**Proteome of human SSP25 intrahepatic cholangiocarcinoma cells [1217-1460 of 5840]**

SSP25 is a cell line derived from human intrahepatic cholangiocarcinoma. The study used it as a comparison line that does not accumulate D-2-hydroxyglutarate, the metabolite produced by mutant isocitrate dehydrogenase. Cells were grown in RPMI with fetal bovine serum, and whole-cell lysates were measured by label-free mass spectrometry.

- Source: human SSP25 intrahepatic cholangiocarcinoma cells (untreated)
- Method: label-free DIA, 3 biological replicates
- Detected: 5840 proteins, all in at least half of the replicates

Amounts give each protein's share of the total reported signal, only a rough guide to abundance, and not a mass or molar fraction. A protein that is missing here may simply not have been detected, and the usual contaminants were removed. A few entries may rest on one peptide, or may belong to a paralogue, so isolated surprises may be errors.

symbol	abundance (ppm)	found in
AKAP13	140	3/3
MCM4	140	3/3
FABP5	140	3/3
CHLSN	140	3/3
PSMA7	140	3/3
FAM133B/FAM133A	140	3/3
PSIP1	140	3/3
USP15	140	3/3
POLR2A	140	3/3
NIF3L1	140	3/3
HEBP1	140	3/3
CFL2	140	3/3
GRHPR	140	3/3
SDHA	140	3/3
SNAP23	140	3/3
DIS3	140	3/3
PBXIP1	140	3/3
NARS1	140	3/3
DNAJC7	140	3/3
UBA6	140	3/3
MLEC	140	3/3
SNX6	140	3/3
PUS7	140	3/3
CD109	140	3/3
FGF2	140	3/3
RAB5B	140	3/3
DDX18	140	3/3
PSPC1	140	3/3
ARPC3	140	3/3
NOP10	140	3/3
CBR3	140	3/3
TNS3	140	3/3
HRAS	140	3/3
MRPS23	140	3/3
POLR1C	140	3/3
RAB6A	140	3/3
AGPS	140	3/3
RPL7L1	140	3/3
ITGA5	140	3/3
ERP44	140	3/3
CD9	130	3/3
MSH6	130	3/3
RAD21	130	3/3
NCBP1	130	3/3
PRAF2	130	3/3
NUP88	130	3/3
STT3B	130	3/3
ADAR	130	3/3
DCTN4	130	3/3
NPLOC4	130	3/3
SMU1	130	3/3
NDUFA5	130	3/3
SERBP1	130	3/3
SOD2	130	3/3
GEMIN2	130	3/3
TPD52	130	3/3
RPL35	130	3/3
LGALS3BP	130	3/3
ENDOG	130	3/3
ITGAE	130	3/3
EIF1AX	130	3/3
THUMPD3	130	3/3
SF1	130	3/3
INPPL1	130	3/3
COPS8	130	3/3
EIF5	130	3/3
RPAP3	130	3/3
PGAM5	130	3/3
ESYT2	130	3/3
SF3B1	130	3/3
SLIRP	130	3/3
EMC1	130	3/3
MANF	130	3/3
TMX3	130	3/3
LLGL1	130	3/3
TMEM258	130	3/3
SHC1	130	3/3
MRPL41	130	3/3
FAM114A1	130	3/3
DDB1	130	3/3
ARF1	130	3/3
CDH2	130	3/3
ILKAP	130	3/3
STAU1	130	3/3
IFI35	130	3/3
RSU1	130	3/3
VAPB	130	3/3
POLR2E	130	3/3
ELAC2	130	3/3
PTDSS1	130	3/3
CERS2	130	3/3
ACACA	130	3/3
UBE2H	130	3/3
SH3KBP1	130	3/3
ARPC5	130	3/3
PPP1R7	130	3/3
DARS2	130	3/3
MT-CO2	130	3/3
NAA15	130	3/3
ABCC1	130	3/3
PAAF1	130	3/3
FKBP8	130	3/3
RUNX2	130	3/3
DNM1L	130	3/3
ADO	130	3/3
PRKAR2A	130	3/3
AP2S1	130	3/3
ATP13A1	130	3/3
NCAPH	130	3/3
RDH11	130	3/3
LARP4B	130	3/3
IKBIP	130	3/3
PLOD2	130	3/3
YES1	130	3/3
USE1	130	2/3
COL1A1	130	3/3
SPCS2	130	3/3
BACC1	130	3/3
TMCO1	130	3/3
H2AC4/H2AC25	130	3/3
RAB8A	130	3/3
BABAM2	130	3/3
PRPF3	130	3/3
TM9SF3	130	3/3
GCLC	130	3/3
RAC3	130	3/3
MAGOHB	130	3/3
MPP1	130	3/3
ZNF706	130	3/3
ATP6V0A2	130	3/3
LACTB	130	3/3
PKNOX2	130	3/3
GTF3C3	130	3/3
TBL3	130	3/3
EWSR1	130	3/3
NCLN	130	3/3
SMCHD1	130	3/3
PMPCA	130	3/3
FER1L5	130	3/3
MRPL58	130	3/3
THRAP3	130	3/3
SMC1A	120	3/3
EIF3E	120	3/3
NTPCR	120	3/3
PGM3	120	3/3
UBAP2	120	3/3
MRPS22	120	3/3
CNN2	120	3/3
IFI16	120	3/3
LCP1	120	3/3
DNAJB4	120	3/3
PFKM	120	3/3
NAA50	120	3/3
GMPPA	120	3/3
ACAD9	120	3/3
MTCH1	120	3/3
LEMD3	120	3/3
AP2A2	120	3/3
SUPT5H	120	3/3
MRPS5	120	3/3
SNRPC	120	3/3
DRG2	120	3/3
IARS2	120	3/3
NDUFB4	120	3/3
EIF2S2	120	3/3
C11orf98	120	3/3
PCGF1	120	3/3
GTF2E1	120	3/3
CTBP2	120	3/3
UTP3	120	3/3
GADD45GIP1	120	3/3
TIMM8A	120	3/3
IDH2	120	3/3
MSH2	120	3/3
RPL36	120	3/3
RAB9A/RAB9B	120	3/3
WASHC4	120	3/3
ATP2C1	120	3/3
PSAT1	120	3/3
RANBP1	120	3/3
CREG1	120	3/3
CASP4	120	3/3
TBC1D4	120	3/3
DERL1	120	3/3
GOLGA2	120	3/3
SRC	120	3/3
H2AC21	120	3/3
FADS1	120	3/3
POLDIP3	120	3/3
KHDRBS1	120	3/3
OXCT1	120	3/3
RBM28	120	3/3
DNAH7	120	3/3
AK1	120	3/3
ILK	120	3/3
POFUT1	120	3/3
HK1	120	3/3
NAMPT	120	3/3
EML4	120	3/3
DCBLD2	120	3/3
PDAP1	120	3/3
STT3A	120	3/3
RNMT	120	3/3
TMEM33	120	3/3
POTEF	120	3/3
ANXA4	120	3/3
DNPEP	120	3/3
MFN2	120	3/3
OPA1	120	3/3
MRPS18B	120	3/3
FKBP1A	120	3/3
PLAA	120	3/3
PDE12	120	3/3
CNPY4	120	3/3
ADSL	120	3/3
FTSJ3	120	3/3
PDCD11	120	3/3
STK24	120	3/3
MAGOH	120	3/3
BCAS2	120	3/3
SPANXA1	120	3/3
FAM162A	120	3/3
WDR54	120	3/3
NUP93	120	3/3
SYF2	120	3/3
CTSL	120	3/3
IGF2BP2	120	3/3
PUM1	120	3/3
SNX4	120	3/3
SRSF10	120	3/3
TMX1	120	3/3
ETF1	120	3/3
STX5	120	3/3
COPE	120	3/3
SNW1	120	3/3
STXBP3	120	3/3
SUCLG1	120	3/3
RBM17	120	3/3
PIP5K1A	120	3/3
GFPT1	120	3/3
CCDC22	120	3/3
RNF20	120	3/3
TAB2	120	3/3
PFDN6	120	3/3